**NADPH--cytochrome P450 reductase (POR), Cavia porcellus [H0V790]**

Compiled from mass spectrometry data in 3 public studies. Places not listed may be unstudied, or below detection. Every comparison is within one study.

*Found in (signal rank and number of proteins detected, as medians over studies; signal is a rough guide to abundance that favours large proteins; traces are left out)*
choroid; no. 200 of 6700 (1 study)
retina; no. 260 of 6600 (1 study)
sclera; no. 270 of 6100 (1 study)
cochlea; no. 850 of 1300 (1 study)

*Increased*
aortic constriction plus isoproterenol heart failure vs sham control, in left ventricle free wall of guinea pig hearts: 1.4× (n=4)